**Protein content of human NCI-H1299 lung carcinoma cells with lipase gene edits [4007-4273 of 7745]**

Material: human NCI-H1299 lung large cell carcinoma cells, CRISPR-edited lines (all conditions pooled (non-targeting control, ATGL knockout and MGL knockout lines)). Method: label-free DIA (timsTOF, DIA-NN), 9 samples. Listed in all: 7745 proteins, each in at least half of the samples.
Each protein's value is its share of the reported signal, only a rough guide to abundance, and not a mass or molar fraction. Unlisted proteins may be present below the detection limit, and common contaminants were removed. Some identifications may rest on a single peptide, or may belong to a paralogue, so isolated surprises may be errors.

LARS2 – Leucine--tRNA ligase, mitochondrial; 27 ppm
ADD2 – Beta-adducin; 27 ppm
GABARAP – Gamma-aminobutyric acid receptor-associated protein; 27 ppm
MAX – Protein max; 27 ppm
MED12 – Mediator of RNA polymerase II transcription subunit 12; 27 ppm
COG2 – Conserved oligomeric Golgi complex subunit 2; 27 ppm
BRAP – BRCA1-associated protein; 27 ppm
ACOX3 – Peroxisomal acyl-coenzyme A oxidase 3; 27 ppm
HJURP – Holliday junction recognition protein; 27 ppm
TXNRD2 – Thioredoxin reductase 2, mitochondrial; 27 ppm
TNFRSF12A – Tumor necrosis factor receptor superfamily member 12A; 27 ppm
RNF2 – E3 ubiquitin-protein ligase RING2; 27 ppm
KDM4A – Lysine-specific demethylase 4A; 27 ppm
CNOT2 – CCR4-NOT transcription complex subunit 2; 27 ppm
MAPKAPK3 – MAP kinase-activated protein kinase 3; 27 ppm
UBA5 – Ubiquitin-like modifier-activating enzyme 5; 27 ppm
CPNE7 – Copine-7; 27 ppm
RNF220 – E3 ubiquitin-protein ligase RNF220; 27 ppm
TACC1 – Transforming acidic coiled-coil-containing protein 1; 27 ppm
SLC39A10 – Zinc transporter ZIP10; 27 ppm
SLC38A1 – Sodium-coupled neutral amino acid symporter 1; 27 ppm
TMBIM1 – Protein lifeguard 3; 27 ppm
NOA1 – Nitric oxide-associated protein 1; 27 ppm
RNF14 – E3 ubiquitin-protein ligase RNF14; 27 ppm
POLR2K – DNA-directed RNA polymerases I, II, and III subunit RPABC4; 27 ppm
FN1 – Fibronectin; 27 ppm
PRC1 – Protein regulator of cytokinesis 1; 27 ppm
MMADHC – Cobalamin trafficking protein CblD; 27 ppm
HMGCL – Hydroxymethylglutaryl-CoA lyase, mitochondrial; 27 ppm
C9orf40 – Uncharacterized protein C9orf40; 27 ppm
POGLUT1 – Protein O-glucosyltransferase 1; 27 ppm
PTGR3 – Prostaglandin reductase 3; 27 ppm
XAGE1A – X antigen family member 1; 27 ppm
ITGB5 – Integrin beta-5; 27 ppm
NUP42 – Nucleoporin NUP42; 27 ppm
ATP5IF1 – ATPase inhibitor, mitochondrial; 27 ppm
MPHOSPH6 – M-phase phosphoprotein 6; 27 ppm
TANK – TRAF family member-associated NF-kappa-B activator; 27 ppm
CENPQ – Centromere protein Q; 27 ppm
ZCCHC3 – Zinc finger CCHC domain-containing protein 3; 27 ppm
PTRHD1 – Putative peptidyl-tRNA hydrolase PTRHD1; 27 ppm
SHPK – Sedoheptulokinase; 27 ppm
SLC44A1 – Choline transporter-like protein 1; 27 ppm
RAD51AP1 – RAD51-associated protein 1; 27 ppm
COQ6 – Ubiquinone biosynthesis monooxygenase COQ6, mitochondrial; 27 ppm
GFER – FAD-linked sulfhydryl oxidase ALR; 27 ppm
ATM – Serine-protein kinase ATM; 27 ppm
MTFP1 – Mitochondrial fission process protein 1; 27 ppm
TMEM165 – Putative divalent cation/proton antiporter TMEM165; 27 ppm
KIF20B – Kinesin-like protein KIF20B; 26 ppm
NT5DC2 – 5'-nucleotidase domain-containing protein 2; 26 ppm
GGA1 – ADP-ribosylation factor-binding protein GGA1; 26 ppm
TRUB1 – Pseudouridylate synthase TRUB1; 26 ppm
CFAP298 – Cilia- and flagella-associated protein 298; 26 ppm
GRK2 – Beta-adrenergic receptor kinase 1; 26 ppm
PTER – N-acetyltaurine hydrolase; 26 ppm
TBC1D1 – TBC1 domain family member 1; 26 ppm
SNRNP27 – U4/U6.U5 small nuclear ribonucleoprotein 27 kDa protein; 26 ppm
CCDC9 – Coiled-coil domain-containing protein 9; 26 ppm
POM121C – Nuclear envelope pore membrane protein POM 121C; 26 ppm
ANKRD52 – Serine/threonine-protein phosphatase 6 regulatory ankyrin repeat subunit C; 26 ppm
PIKFYVE – 1-phosphatidylinositol 3-phosphate 5-kinase; 26 ppm
STK25 – Serine/threonine-protein kinase 25; 26 ppm
PTCD1 – Pentatricopeptide repeat-containing protein 1, mitochondrial; 26 ppm
IRF2BP2 – Interferon regulatory factor 2-binding protein 2; 26 ppm
ARGLU1 – Arginine and glutamate-rich protein 1; 26 ppm
GNB4 – Guanine nucleotide-binding protein subunit beta-4; 26 ppm
COMMD10 – COMM domain-containing protein 10; 26 ppm
KMT2A – Histone-lysine N-methyltransferase 2A; 26 ppm
MRPS10 – Small ribosomal subunit protein uS10m; 26 ppm
GTPBP6 – Putative GTP-binding protein 6; 26 ppm
BAIAP2 – BAR/IMD domain-containing adapter protein 2; 26 ppm
RPS19BP1 – Active regulator of SIRT1; 26 ppm
USP48 – Ubiquitin carboxyl-terminal hydrolase 48; 26 ppm
NAA30 – N-alpha-acetyltransferase 30; 26 ppm
NDUFA7 – NADH dehydrogenase [ubiquinone] 1 alpha subcomplex subunit 7; 26 ppm
MAP4K4 – Mitogen-activated protein kinase kinase kinase kinase 4; 26 ppm
RAB8B – Ras-related protein Rab-8B; 26 ppm
C19orf12 – Protein C19orf12; 26 ppm
ISCU – Iron-sulfur cluster assembly enzyme ISCU; 26 ppm
PHF8 – Histone lysine demethylase PHF8; 26 ppm
BLOC1S5 – Biogenesis of lysosome-related organelles complex 1 subunit 5; 26 ppm
MIS12 – Protein MIS12 homolog; 26 ppm
ARHGEF12 – Rho guanine nucleotide exchange factor 12; 26 ppm
LCLAT1 – Lysocardiolipin acyltransferase 1; 26 ppm
YBX2 – Y-box-binding protein 2; 26 ppm
HAUS1 – HAUS augmin-like complex subunit 1; 26 ppm
TMA16 – Translation machinery-associated protein 16; 26 ppm
CEP41 – Centrosomal protein of 41 kDa; 26 ppm
FUCA2 – Plasma alpha-L-fucosidase; 26 ppm
SMAD4 – Mothers against decapentaplegic homolog 4; 26 ppm
TUT4 – Terminal uridylyltransferase 4; 26 ppm
CHMP7 – Charged multivesicular body protein 7; 26 ppm
STX10 – Syntaxin-10; 26 ppm
ALDH4A1 – Delta-1-pyrroline-5-carboxylate dehydrogenase, mitochondrial; 26 ppm
MIPEP – Mitochondrial intermediate peptidase; 26 ppm
INPP1 – Inositol polyphosphate 1-phosphatase; 26 ppm
PLXNB2 – Plexin-B2; 26 ppm
ANKRD39 – Ankyrin repeat domain-containing protein 39; 26 ppm
CCNH – Cyclin-H; 26 ppm
ARSB – Arylsulfatase B; 26 ppm
TJAP1 – Tight junction-associated protein 1; 26 ppm
MED21 – Mediator of RNA polymerase II transcription subunit 21; 26 ppm
NUDCD3 – NudC domain-containing protein 3; 26 ppm
FHL3 – Four and a half LIM domains protein 3; 26 ppm
PHF10 – PHD finger protein 10; 26 ppm
DPY19L3 – Protein C-mannosyl-transferase DPY19L3; 26 ppm
USP22 – Ubiquitin carboxyl-terminal hydrolase 22; 26 ppm
USP32 – Ubiquitin carboxyl-terminal hydrolase 32; 26 ppm
ATAD5 – ATPase family AAA domain-containing protein 5; 26 ppm
PIP5K1A – Phosphatidylinositol 4-phosphate 5-kinase type-1 alpha; 26 ppm
MED20 – Mediator of RNA polymerase II transcription subunit 20; 26 ppm
DNAJC3 – DnaJ homolog subfamily C member 3; 26 ppm
FBXO3 – F-box only protein 3; 26 ppm
NVL – Nuclear valosin-containing protein-like; 26 ppm
SPIN1 – Spindlin-1; 26 ppm
NRDE2 – Nuclear exosome regulator NRDE2; 26 ppm
TSC22D2 – TSC22 domain family protein 2; 25 ppm
CENPF – Centromere protein F; 25 ppm
COMMD5 – COMM domain-containing protein 5; 25 ppm
EID2 – EP300-interacting inhibitor of differentiation 2; 25 ppm
DDX28 – Probable ATP-dependent RNA helicase DDX28; 25 ppm
FAM133B/FAM133A – Protein FAM133B; 25 ppm
VPS13C – Intermembrane lipid transfer protein VPS13C; 25 ppm
PKMYT1 – Membrane-associated tyrosine- and threonine-specific cdc2-inhibitory kinase; 25 ppm
ALKBH6 – Probable RNA/DNA demethylase ALKBH6; 25 ppm
GINS3 – DNA replication complex GINS protein PSF3; 25 ppm
CORO7 – Coronin-7; 25 ppm
LGALS3BP – Galectin-3-binding protein; 25 ppm
EXOC5 – Exocyst complex component 5; 25 ppm
NOL12 – Nucleolar protein 12; 25 ppm
PPP1R21 – Protein phosphatase 1 regulatory subunit 21; 25 ppm
R3HDM1 – R3H domain-containing protein 1; 25 ppm
VPS50 – Syndetin; 25 ppm
GCC1 – GRIP and coiled-coil domain-containing protein 1; 25 ppm
COG8 – Conserved oligomeric Golgi complex subunit 8; 25 ppm
ZNG1B – Zinc-regulated GTPase metalloprotein activator 1B; 25 ppm
USE1 – Vesicle transport protein USE1; 25 ppm
LPCAT4 – Lysophospholipid acyltransferase LPCAT4; 25 ppm
CTTNBP2NL – CTTNBP2 N-terminal-like protein; 25 ppm
SPPL2A – Signal peptide peptidase-like 2A; 25 ppm
BCAP29 – B-cell receptor-associated protein 29; 25 ppm
PKP4 – Plakophilin-4; 25 ppm
MRPL35 – Large ribosomal subunit protein bL35m; 25 ppm
ELP4 – Elongator complex protein 4; 25 ppm
HIGD2A – HIG1 domain family member 2A, mitochondrial; 25 ppm
ELMOD2 – ELMO domain-containing protein 2; 25 ppm
F11R – Junctional adhesion molecule A; 25 ppm
BEND3 – BEN domain-containing protein 3; 25 ppm
MCUR1 – Mitochondrial calcium uniporter regulator 1; 25 ppm
EIF4E2 – Eukaryotic translation initiation factor 4E type 2; 25 ppm
CDC7 – Cell division cycle 7-related protein kinase; 25 ppm
LDLR – Low-density lipoprotein receptor; 25 ppm
ZNF318 – Zinc finger protein 318; 25 ppm
TBC1D17 – TBC1 domain family member 17; 25 ppm
LMO7 – LIM domain only protein 7; 25 ppm
NFRKB – Nuclear factor related to kappa-B-binding protein; 25 ppm
DLG1 – Disks large homolog 1; 25 ppm
MTR – Methionine synthase; 25 ppm
NSMCE3 – Non-structural maintenance of chromosomes element 3 homolog; 25 ppm
PLEKHA1 – Pleckstrin homology domain-containing family A member 1; 25 ppm
STX17 – Syntaxin-17; 25 ppm
TMEM209 – Transmembrane protein 209; 25 ppm
CDCA5 – Sororin; 25 ppm
EXD2 – Exonuclease 3'-5' domain-containing protein 2; 25 ppm
ANK2 – Ankyrin-2; 25 ppm
GTF2H4 – General transcription factor IIH subunit 4; 25 ppm
DPYSL3 – Dihydropyrimidinase-related protein 3; 25 ppm
SNX14 – Sorting nexin-14; 25 ppm
GPATCH4 – G patch domain-containing protein 4; 25 ppm
TRIM56 – E3 ubiquitin-protein ligase TRIM56; 25 ppm
YIPF6 – Protein YIPF6; 25 ppm
RBFOX2 – RNA binding protein fox-1 homolog 2; 25 ppm
MYPN – Myopalladin; 25 ppm
NISCH – Nischarin; 25 ppm
ATG9A – Autophagy-related protein 9A; 25 ppm
TMEM201 – Transmembrane protein 201; 25 ppm
NCAPH2 – Condensin-2 complex subunit H2; 25 ppm
HECTD3 – E3 ubiquitin-protein ligase HECTD3; 25 ppm
AKAP9 – A-kinase anchor protein 9; 25 ppm
SCYL2 – SCY1-like protein 2; 25 ppm
FBXO38 – F-box only protein 38; 25 ppm
DNAJB5 – DnaJ homolog subfamily B member 5; 25 ppm
MGST3 – Glutathione S-transferase 3, mitochondrial; 25 ppm
GPAA1 – GPI-anchor transamidase component GPAA1; 25 ppm
SNIP1 – Smad nuclear-interacting protein 1; 25 ppm
GSTZ1 – Maleylacetoacetate isomerase; 25 ppm
RDH14 – Retinol dehydrogenase 14; 25 ppm
IQGAP3 – Ras GTPase-activating-like protein IQGAP3; 25 ppm
CDK12 – Cyclin-dependent kinase 12; 25 ppm
FPGS – Folylpolyglutamate synthase, mitochondrial; 25 ppm
VHL – von Hippel-Lindau disease tumor suppressor; 25 ppm
PFKFB3 – 6-phosphofructo-2-kinase/fructose-2,6-bisphosphatase 3; 25 ppm
CDCA3 – Cell division cycle-associated protein 3; 25 ppm
MLF2 – Myeloid leukemia factor 2; 25 ppm
WDR26 – WD repeat-containing protein 26; 25 ppm
MARCHF5 – E3 ubiquitin-protein ligase MARCHF5; 25 ppm
ATP1A3 – Sodium/potassium-transporting ATPase subunit alpha-3; 25 ppm
VAC14 – Protein VAC14 homolog; 25 ppm
SLC9A6 – Sodium/hydrogen exchanger 6; 25 ppm
SHOC2 – Leucine-rich repeat protein SHOC-2; 25 ppm
SMG7 – Nonsense-mediated mRNA decay factor SMG7; 25 ppm
TRADD – Tumor necrosis factor receptor type 1-associated DEATH domain protein; 25 ppm
GGNBP2 – Gametogenetin-binding protein 2; 25 ppm
USF1 – Upstream stimulatory factor 1; 25 ppm
NEK7 – Serine/threonine-protein kinase Nek7; 25 ppm
POLR3D – DNA-directed RNA polymerase III subunit RPC4; 24 ppm
TOE1 – Target of EGR1 protein 1; 24 ppm
DERPC – Decreased expression in renal and prostate cancer protein; 24 ppm
PHF23 – PHD finger protein 23; 24 ppm
HEATR3 – HEAT repeat-containing protein 3; 24 ppm
GLE1 – mRNA export factor GLE1; 24 ppm
ZSWIM8 – Zinc finger SWIM domain-containing protein 8; 24 ppm
CDC25C – M-phase inducer phosphatase 3; 24 ppm
RALGAPA1 – Ral GTPase-activating protein subunit alpha-1; 24 ppm
PAXX – Protein PAXX; 24 ppm
FAM76B – Protein FAM76B; 24 ppm
FBXO4 – F-box only protein 4; 24 ppm
UPF3B – Regulator of nonsense transcripts 3B; 24 ppm
KCTD5 – BTB/POZ domain-containing protein KCTD5; 24 ppm
CCDC85C – Coiled-coil domain-containing protein 85C; 24 ppm
TSPYL4 – Testis-specific Y-encoded-like protein 4; 24 ppm
CMTR2 – Cap-specific mRNA (nucleoside-2'-O-)-methyltransferase 2; 24 ppm
CPSF4 – Cleavage and polyadenylation specificity factor subunit 4; 24 ppm
TBC1D10B – TBC1 domain family member 10B; 24 ppm
PDF – Peptide deformylase, mitochondrial; 24 ppm
KIAA2013 – Uncharacterized protein KIAA2013; 24 ppm
PROSER3 – Proline and serine-rich protein 3; 24 ppm
STARD3NL – STARD3 N-terminal-like protein; 24 ppm
HMCES – Abasic site processing protein HMCES; 24 ppm
GORASP1 – Golgi reassembly-stacking protein 1; 24 ppm
AVL9 – Late secretory pathway protein AVL9 homolog; 24 ppm
RNF7 – RING-box protein 2; 24 ppm
ACYP2 – Acylphosphatase-2; 24 ppm
ASAH1 – Acid ceramidase; 24 ppm
AP4M1 – AP-4 complex subunit mu-1; 24 ppm
ASRGL1 – Isoaspartyl peptidase/L-asparaginase; 24 ppm
JUND – Transcription factor JunD; 24 ppm
SLFN5 – Schlafen family member 5; 24 ppm
PTRH1 – Peptidyl-tRNA hydrolase; 24 ppm
STAT2 – Signal transducer and activator of transcription 2; 24 ppm
ATP6AP2 – Renin receptor; 24 ppm
TMEM109 – Voltage-gated monoatomic cation channel TMEM109; 24 ppm
FYCO1 – FYVE and coiled-coil domain-containing protein 1; 24 ppm
NUDT16 – U8 snoRNA-decapping enzyme; 24 ppm
TAF9B – Transcription initiation factor TFIID subunit 9B; 24 ppm
FMR1 – Fragile X messenger ribonucleoprotein 1; 24 ppm
SLC25A33 – Solute carrier family 25 member 33; 24 ppm
ERCC6 – Chimeric ERCC6-PGBD3 protein; 24 ppm
HRAS – GTPase HRas; 24 ppm
MTERF3 – Transcription termination factor 3, mitochondrial; 24 ppm
TMEM38B – Trimeric intracellular cation channel type B; 24 ppm
RBBP6 – E3 ubiquitin-protein ligase RBBP6; 24 ppm
CD81 – CD81 antigen; 24 ppm
RBBP5 – Retinoblastoma-binding protein 5; 24 ppm
CTNNB1 – Catenin beta-1; 24 ppm
MTERF4 – Transcription termination factor 4, mitochondrial; 24 ppm
SMC5 – Structural maintenance of chromosomes protein 5; 24 ppm
SAC3D1 – SAC3 domain-containing protein 1; 24 ppm
AAR2 – Protein AAR2 homolog; 24 ppm
HS2ST1 – Heparan sulfate 2-O-sulfotransferase 1; 24 ppm
VWA8 – von Willebrand factor A domain-containing protein 8; 24 ppm
CTDNEP1 – CTD nuclear envelope phosphatase 1; 24 ppm
PLOD2 – Procollagen-lysine,2-oxoglutarate 5-dioxygenase 2; 24 ppm
SYNJ2 – Synaptojanin-2; 24 ppm
METTL3 – N(6)-adenosine-methyltransferase catalytic subunit METTL3; 24 ppm
STX6 – Syntaxin-6; 24 ppm